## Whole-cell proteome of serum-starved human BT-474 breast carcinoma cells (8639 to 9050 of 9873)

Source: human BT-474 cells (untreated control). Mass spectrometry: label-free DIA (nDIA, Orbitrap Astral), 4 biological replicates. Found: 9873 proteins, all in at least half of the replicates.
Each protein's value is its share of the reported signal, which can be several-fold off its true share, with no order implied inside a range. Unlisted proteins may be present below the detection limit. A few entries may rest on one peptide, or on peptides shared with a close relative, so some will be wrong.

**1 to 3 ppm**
gene	name
AASDH	Beta-alanine-activating enzyme
ABCA12	Glucosylceramide transporter ABCA12
ABCC11	ATP-binding cassette sub-family C member 11
ABCC2	ATP-binding cassette sub-family C member 2
ABCG1	ATP-binding cassette sub-family G member 1
ABHD2	Monoacylglycerol lipase ABHD2
ABHD3	Phospholipase ABHD3
ABITRAM	Protein Abitram
ACOT2	Acyl-coenzyme A thioesterase 2, mitochondrial
ACTMAP	Actin maturation protease
ACVR1B	Activin receptor type-1B
ACVR2A	Activin receptor type-2A
ADAMTSL4	ADAMTS-like protein 4
ADCY5	Adenylate cyclase type 5
ADGRL2	Adhesion G protein-coupled receptor L2
ADIPOR1	Adiponectin receptor protein 1
AIRIM	AFG2-interacting ribosome maturation factor
AKIP1	A-kinase-interacting protein 1
ANGEL1	Protein angel homolog 1
ANKRD46	Ankyrin repeat domain-containing protein 46
AOAH	Acyloxyacyl hydrolase
ARHGAP28	Rho GTPase-activating protein 28
ARHGEF19	Rho guanine nucleotide exchange factor 19
ARHGEF28	Rho guanine nucleotide exchange factor 28
ARMC7	Armadillo repeat-containing protein 7
ARV1	Protein ARV1
ATG4C	Cysteine protease ATG4C
AUTS2	Autism susceptibility gene 2 protein
AVPI1	Arginine vasopressin-induced protein 1
BAMBI	BMP and activin membrane-bound inhibitor homolog
BBS1	BBSome complex member BBS1
BBS2	BBSome complex member BBS2
BFAR	Bifunctional apoptosis regulator
BMPR1A	Bone morphogenetic protein receptor type-1A
BNIP3L	BCL2/adenovirus E1B 19 kDa protein-interacting protein 3-like
C14orf93	Uncharacterized protein C14orf93
C15orf39	Uncharacterized protein C15orf39
C16orf87	UPF0547 protein C16orf87
C1orf159	Uncharacterized protein C1orf159
C1orf216	UPF0500 protein C1orf216
C2orf68	UPF0561 protein C2orf68
C2orf72	Uncharacterized protein C2orf72
C4orf46	Renal cancer differentiation gene 1 protein
CALB2	Calretinin
CAMK2B	Calcium/calmodulin-dependent protein kinase type II subunit beta
CAMK2N1	Calcium/calmodulin-dependent protein kinase II inhibitor 1
CAMKMT	Calmodulin-lysine N-methyltransferase
CCDC138	Coiled-coil domain-containing protein 138
CCDC149	Coiled-coil domain-containing protein 149
CCND3	G1/S-specific cyclin-D3
CCNE2	G1/S-specific cyclin-E2
CCNI	Cyclin-I
CCNQ	Cyclin-Q
CDC6	Cell division control protein 6 homolog
CDCA7	Cell division cycle-associated protein 7
CEBPA	CCAAT/enhancer-binding protein alpha
CFAP418	Cilia- and flagella-associated protein 418
CHD9	Chromodomain-helicase-DNA-binding protein 9
CHPT1	Cholinephosphotransferase 1
CHST12	Carbohydrate sulfotransferase 12
CLCN6	H(+)/Cl(-) exchange transporter 6
CLOCK	Circadian locomoter output cycles protein kaput
CNIH1	Protein cornichon homolog 1
COX8A	Cytochrome c oxidase subunit 8A, mitochondrial
CPE	Carboxypeptidase E
CPEB4	Cytoplasmic polyadenylation element-binding protein 4
CRAMP1	Protein cramped-like
CREB3L1	Cyclic AMP-responsive element-binding protein 3-like protein 1
CREB5	Cyclic AMP-responsive element-binding protein 5
CRLS1	Cardiolipin synthase (CMP-forming)
CSPP1	Centrosome and spindle pole-associated protein 1
CTBS	Di-N-acetylchitobiase
CTC1	CST complex subunit CTC1
CTDSPL	CTD small phosphatase-like protein
CTTNBP2	Cortactin-binding protein 2
CYB561A3	Lysosomal membrane ascorbate-dependent ferrireductase CYB561A3
CYB5D2	Neuferricin
DCAF12	DDB1- and CUL4-associated factor 12
DCLK2	Serine/threonine-protein kinase DCLK2
DCUN1D3	DCN1-like protein 3
DENND1B	DENN domain-containing protein 1B
DEPDC1	DEP domain-containing protein 1A
DGCR2	Integral membrane protein DGCR2/IDD
DGKA	Diacylglycerol kinase alpha
DHRS3	Short-chain dehydrogenase/reductase 3
DHX58	ATP-dependent RNA helicase DHX58
DMPK	Myotonin-protein kinase
DMTF1	Cyclin-D-binding Myb-like transcription factor 1
DMWD	Dystrophia myotonica WD repeat-containing protein
DNAAF3	Dynein axonemal assembly factor 3
DNAJC25	DnaJ homolog subfamily C member 25
DNAL4	Dynein axonemal light chain 4
DPH7	Diphthine methyltransferase
DSTYK	Dual serine/threonine and tyrosine protein kinase
DYNLT2B	Dynein light chain Tctex-type protein 2B
DYRK2	Dual specificity tyrosine-phosphorylation-regulated kinase 2
DZIP3	E3 ubiquitin-protein ligase DZIP3
EFCAB7	EF-hand calcium-binding domain-containing protein 7
EFNA3	Ephrin-A3
EMILIN3	EMILIN-3
ENTPD2	Ectonucleoside triphosphate diphosphohydrolase 2
EVI5	Ecotropic viral integration site 5 protein homolog
EZH1	Histone-lysine N-methyltransferase EZH1
FAHD2B	Oxaloacetate tautomerase FAHD2B, mitochondrial
FAM13A	Protein FAM13A
FAM185A	Protein FAM185A
FAM20A	Pseudokinase FAM20A
FAM219A	Protein FAM219A
FAM219B	Protein FAM219B
FAM234B	Protein FAM234B
FAN1	Fanconi-associated nuclease 1
FANCE	Fanconi anemia group E protein
FBLN1	Fibulin-1
FBXW4	F-box/WD repeat-containing protein 4
FBXW5	F-box/WD repeat-containing protein 5
FEM1C	Protein fem-1 homolog C
FGD6	FYVE, RhoGEF and PH domain-containing protein 6
FLRT3	Leucine-rich repeat transmembrane protein FLRT3
FMNL1	Formin-like protein 1
FMO1	Flavin-containing monooxygenase 1
FMOD	Fibromodulin
FNIP1	Folliculin-interacting protein 1
FNIP2	Folliculin-interacting protein 2
FOLH1	Glutamate carboxypeptidase 2
FOXM1	Forkhead box protein M1
FOXN3	Forkhead box protein N3
FOXP2	Forkhead box protein P2
FRAS1	Extracellular matrix organizing protein FRAS1
FRS3	Fibroblast growth factor receptor substrate 3
FSD1L	FSD1-like protein
FUZ	Protein fuzzy homolog
FZD1	Frizzled-1
FZD4	Frizzled-4
GAREM1	GRB2-associated and regulator of MAPK protein 1
GARRE1	Granule associated Rac and RHOG effector protein 1
GAS2L3	GAS2-like protein 3
GLRX2	Glutaredoxin-2, mitochondrial
GLS2	Glutaminase liver isoform, mitochondrial
GNPTAB	N-acetylglucosamine-1-phosphotransferase subunits alpha/beta
GRID2	Glutamate receptor ionotropic, delta-2
H2BC18/H2BC9	Histone H2B type 2-F
HACE1	E3 ubiquitin-protein ligase HACE1
HAL	Histidine ammonia-lyase
HAUS7	HAUS augmin-like complex subunit 7
HDAC10	Polyamine deacetylase HDAC10
HECA	Headcase protein homolog
HIVEP1	Zinc finger protein 40
HMBOX1	Homeobox-containing protein 1
HMGN3	High mobility group nucleosome-binding domain-containing protein 3
HMGN4	High mobility group nucleosome-binding domain-containing protein 4
HPS1	BLOC-3 complex member HPS1
HS6ST1	Heparan-sulfate 6-O-sulfotransferase 1
HYKK	Hydroxylysine kinase
IFT80	Intraflagellar transport protein 80 homolog
IL10RB	Interleukin-10 receptor subunit beta
IL17RA	Interleukin-17 receptor A
IL6ST	Interleukin-6 receptor subunit beta
ILDR1	Immunoglobulin-like domain-containing receptor 1
IMMP1L	Mitochondrial inner membrane protease subunit 1
INAFM2	Putative transmembrane protein INAFM2
INO80B	INO80 complex subunit B
IPMK	Inositol polyphosphate multikinase
IQCE	IQ domain-containing protein E
IRF9	Interferon regulatory factor 9
ITGB3BP	Centromere protein R
KATNIP	Katanin-interacting protein
KCNK6	Potassium channel subfamily K member 6
KCNN4	Intermediate conductance calcium-activated potassium channel protein 4
KHK	Ketohexokinase
KIAA0513	Uncharacterized protein KIAA0513
KLF10	Krueppel-like factor 10
KLF13	Krueppel-like factor 13
KLHL18	Kelch-like protein 18
KLHL24	Kelch-like protein 24
KLHL26	Kelch-like protein 26
KLHL36	Kelch-like protein 36
KLHL8	Kelch-like protein 8
KLK12	Kallikrein-12
KMT2E	Inactive histone-lysine N-methyltransferase 2E
KMT5A	N-lysine methyltransferase KMT5A
KRCC1	Lysine-rich coiled-coil protein 1
KYNU	Kynureninase
LAMA1	Laminin subunit alpha-1
LAMC3	Laminin subunit gamma-3
LIN7B	Protein lin-7 homolog B
LIPH	Lipase member H
LOC114841035	Uncharacterized protein
LRFN4	Leucine-rich repeat and fibronectin type-III domain-containing protein 4
LRIG3	Leucine-rich repeats and immunoglobulin-like domains protein 3
LRRC45	Leucine-rich repeat-containing protein 45
LYSET	Lysosomal enzyme trafficking factor
LYST	Lysosomal-trafficking regulator
MAFB	Transcription factor MafB
MAGEF1	Melanoma-associated antigen F1
MAML3	Mastermind-like protein 3
MAP3K5	Mitogen-activated protein kinase kinase kinase 5
MAP6D1	MAP6 domain-containing protein 1
MAPK11	Mitogen-activated protein kinase 11
MBD6	Methyl-CpG-binding domain protein 6
MECOM	Histone-lysine N-methyltransferase MECOM
MEIS1	Homeobox protein Meis1
METTL25B	Methyltransferase-like protein 25B
METTL6	tRNA N(3)-cytidine methyltransferase METTL6
MFSD9	Major facilitator superfamily domain-containing protein 9
MIEF2	Mitochondrial dynamics protein MID49
MIGA1	Mitoguardin 1
MLLT10	Protein AF-10
MSL3B	MSL complex subunit 3B
MST1R	Macrophage-stimulating protein receptor
MX2	Interferon-induced GTP-binding protein Mx2
NAA60	N-alpha-acetyltransferase 60
NAPB	Beta-soluble NSF attachment protein
NAV2	Neuron navigator 2
NBDY	Negative regulator of P-body association
NBPF10	NBPF family member NBPF10
NCAM1	Neural cell adhesion molecule 1
NCOA1	Nuclear receptor coactivator 1
NCR3LG1	Natural cytotoxicity triggering receptor 3 ligand 1
NFAT5	Nuclear factor of activated T-cells 5
NFATC1	Nuclear factor of activated T-cells, cytoplasmic 1
NFKBIL1	NF-kappa-B inhibitor-like protein 1
NINJ1	Ninjurin-1
NLGN4Y	Neuroligin-4, Y-linked
NOXA1	NADPH oxidase activator 1
NPRL2	GATOR1 complex protein NPRL2
NRBP2	Nuclear receptor-binding protein 2
OGDHL	2-oxoglutarate dehydrogenase-like, mitochondrial
OLFM1	Noelin
OSBPL6	Oxysterol-binding protein-related protein 6
OVOL2	Transcription factor Ovo-like 2
PAAT	ATPase PAAT
PABIR2	PABIR family member 2
PAQR3	Progestin and adipoQ receptor family member 3
PCBP3	Poly(rC)-binding protein 3
PCBP4	Poly(rC)-binding protein 4
PDE4D	3',5'-cyclic-AMP phosphodiesterase 4D
PDX1	Pancreas/duodenum homeobox protein 1
PDZD2	PDZ domain-containing protein 2
PEX11A	Peroxisomal membrane protein 11A
PFKFB3	6-phosphofructo-2-kinase/fructose-2,6-bisphosphatase 3
PHC1	Polyhomeotic-like protein 1
PHLPP2	PH domain leucine-rich repeat-containing protein phosphatase 2
PIGA	Phosphatidylinositol N-acetylglucosaminyltransferase subunit A
PIGV	GPI alpha-1,6-mannosyltransferase 2
PIP	Prolactin-inducible protein
PITPNM2	Membrane-associated phosphatidylinositol transfer protein 2
PITPNM3	Membrane-associated phosphatidylinositol transfer protein 3
PLCH2	1-phosphatidylinositol 4,5-bisphosphate phosphodiesterase eta-2
PLEKHN1	Pleckstrin homology domain-containing family N member 1
PLSCR3	Phospholipid scramblase 3
PLXDC2	Plexin domain-containing protein 2
PLXNA2	Plexin-A2
PLXND1	Plexin-D1
POLH	DNA polymerase eta
POLM	DNA-directed DNA/RNA polymerase mu
PPFIA4	Liprin-alpha-4
PPP1R12B	Protein phosphatase 1 regulatory subunit 12B
PPP1R15B	Protein phosphatase 1 regulatory subunit 15B
PPP2R3C	Serine/threonine-protein phosphatase 2A regulatory subunit B'' subunit gamma
PRELID3A	PRELI domain containing protein 3A
PRKCH	Protein kinase C eta type
PRMT2	Protein arginine N-methyltransferase 2
PRRT3	Proline-rich transmembrane protein 3
PTPRN2	Receptor-type tyrosine-protein phosphatase N2
R3HDM4	R3H domain-containing protein 4
RAB11FIP3	Rab11 family-interacting protein 3
RAB3IL1	Guanine nucleotide exchange factor for Rab-3A
RAB9B	Ras-related protein Rab-9B
RAI2	Retinoic acid-induced protein 2
RAPGEF5	Rap guanine nucleotide exchange factor 5
RCAN1	Calcipressin-1
REX1BD	Required for excision 1-B domain-containing protein
RFLNA	Refilin-A
RIMS2	Regulating synaptic membrane exocytosis protein 2
RIN2	Ras and Rab interactor 2
RITA1	RBPJ-interacting and tubulin-associated protein 1
RND3	Rho-related GTP-binding protein RhoE
RNF130	E3 ubiquitin-protein ligase RNF130
RNF141	RING finger protein 141
RNF41	E3 ubiquitin-protein ligase NRDP1
RNPEPL1	Aminopeptidase RNPEPL1
RPGR	X-linked retinitis pigmentosa GTPase regulator
S100A1	Protein S100-A1
SALL2	Sal-like protein 2
SAMTOR	S-adenosylmethionine sensor upstream of mTORC1
SBK1	Serine/threonine-protein kinase SBK1
SCAND1	SCAN domain-containing protein 1
SCMH1	Polycomb protein SCMH1
SDHAF1	Succinate dehydrogenase assembly factor 1, mitochondrial
SEMA4D	Semaphorin-4D
SENP5	Sentrin-specific protease 5
SEPTIN1	Septin-1
SGTB	Small glutamine-rich tetratricopeptide repeat-containing protein beta
SH3RF3	E3 ubiquitin-protein ligase SH3RF3
SHQ1	Protein SHQ1 homolog
SIAH2	E3 ubiquitin-protein ligase SIAH2
SKIL	Ski-like protein
SLC16A13	Monocarboxylate transporter 13
SLC16A2	Monocarboxylate transporter 8
SLC25A39	Mitochondrial glutathione transporter SLC25A39
SLC26A11	Sodium-independent sulfate anion transporter
SLC2A4RG	SLC2A4 regulator
SLC35A5	UDP-sugar transporter protein SLC35A5
SLC35D1	Nucleotide sugar transporter SLC35D1
SLC4A11	Solute carrier family 4 member 11
SLC6A6	Sodium- and chloride-dependent taurine transporter
SLX4	Structure-specific endonuclease subunit SLX4
SLX4IP	Protein SLX4IP
SMIM13	Small integral membrane protein 13
SNAPC3	snRNA-activating protein complex subunit 3
SNAPC5	snRNA-activating protein complex subunit 5
SOWAHB	Ankyrin repeat domain-containing protein SOWAHB
SOX2	Transcription factor SOX-2
SOX4	Transcription factor SOX-4
SOX5	Transcription factor SOX-5
SOX6	Transcription factor SOX-6
SOX8	Transcription factor SOX-8
SP4	Transcription factor Sp4
SPATA13	Spermatogenesis-associated protein 13
SPIN3	Spindlin-3
SPPL3	Signal peptide peptidase-like 3
SRD5A3	Polyprenal reductase
SRF	Serum response factor
SRGAP3	SLIT-ROBO Rho GTPase-activating protein 3
SSX2IP	Afadin- and alpha-actinin-binding protein
STON2	Stonin-2
STXBP5L	Syntaxin-binding protein 5-like
SUPT3H	Transcription initiation protein SPT3 homolog
SWI5	DNA repair protein SWI5 homolog
SWSAP1	ATPase SWSAP1
SYT12	Synaptotagmin-12
SYTL5	Synaptotagmin-like protein 5
TAF11	Transcription initiation factor TFIID subunit 11
TAF13	Transcription initiation factor TFIID subunit 13
TAFAZZIN	Tafazzin
TCAIM	T-cell activation inhibitor, mitochondrial
TCF7L1	Transcription factor 7-like 1
TCHP	Trichoplein keratin filament-binding protein
TEDC2	Tubulin epsilon and delta complex protein 2
TEF	Thyrotroph embryonic factor
TET3	Methylcytosine dioxygenase TET3
TFF1	Trefoil factor 1
THRA	Thyroid hormone receptor alpha
TMBIM4	Protein lifeguard 4
TMEM129	E3 ubiquitin-protein ligase TM129
TMEM134	Transmembrane protein 134
TMEM161A	Transmembrane protein 161A
TMEM208	Transmembrane protein 208
TMEM260	Protein O-mannosyl-transferase TMEM260
TMEM38A	Trimeric intracellular cation channel type A
TMEM39A	Transmembrane protein 39A
TMEM44	Transmembrane protein 44
TMPRSS2	Transmembrane protease serine 2
TNFAIP1	BTB/POZ domain-containing adapter for CUL3-mediated RhoA degradation protein 2
TNIP2	TNFAIP3-interacting protein 2
TRAF5	TNF receptor-associated factor 5
TRAPPC14	Trafficking protein particle complex subunit 14
TRIM23	E3 ubiquitin-protein ligase TRIM23
TRIM8	E3 ubiquitin-protein ligase TRIM8
TRMT2B	tRNA (uracil-5-)-methyltransferase homolog B
TSPAN6	Tetraspanin-6
TSPYL2	Testis-specific Y-encoded-like protein 2
TTC41P	Putative tetratricopeptide repeat protein 41
TUBB8	Tubulin beta-8 chain
TUBE1	Tubulin epsilon chain
TWIST2	Twist-related protein 2
UHMK1	Serine/threonine-protein kinase Kist
UPK1A	Uroplakin-1a
VAX1	Ventral anterior homeobox 1
WDFY2	WD repeat and FYVE domain-containing protein 2
YPEL2	Protein yippee-like 2
YY1AP1	YY1-associated protein 1
ZBTB22	Zinc finger and BTB domain-containing protein 22
ZBTB34	Zinc finger and BTB domain-containing protein 34
ZBTB49	Zinc finger and BTB domain-containing protein 49
ZC3H10	Zinc finger CCCH domain-containing protein 10
ZDHHC12	Palmitoyltransferase ZDHHC12
ZKSCAN3	Zinc finger protein with KRAB and SCAN domains 3
ZMAT5	Zinc finger matrin-type protein 5
ZNF121	Zinc finger protein 121
ZNF174	Zinc finger protein 174
ZNF195	Zinc finger protein 195
ZNF260	Zinc finger protein 260
ZNF276	Zinc finger protein 276
ZNF280D	Zinc finger protein 280D
ZNF397	Zinc finger protein 397
ZNF398	Zinc finger protein 398
ZNF426	Zinc finger protein 426
ZNF440	Zinc finger protein 440
ZNF445	Zinc finger protein 445
ZNF467	Zinc finger protein 467
ZNF511	Zinc finger protein 511
ZNF532	Zinc finger protein 532
ZNF552	Zinc finger protein 552
ZNF564	Zinc finger protein 564
ZNF597	Zinc finger protein 597
ZNF669	Zinc finger protein 669
ZNF688	Zinc finger protein 688
ZNF69	Zinc finger protein 69
ZNF691	Zinc finger protein 691
ZNF699	Zinc finger protein 699
ZNF710	Zinc finger protein 710
ZNF721	Zinc finger protein 721
ZNF749	Zinc finger protein 749
ZNF766	Zinc finger protein 766
ZNF875	Zinc finger protein 875
ZNF888	Zinc finger protein 888
ZNF91	Zinc finger protein 91
ZNHIT1	Zinc finger HIT domain-containing protein 1
ZSCAN21	Zinc finger and SCAN domain-containing protein 21
ZUP1	Zinc finger-containing ubiquitin peptidase 1
ZXDB	Zinc finger X-linked protein ZXDB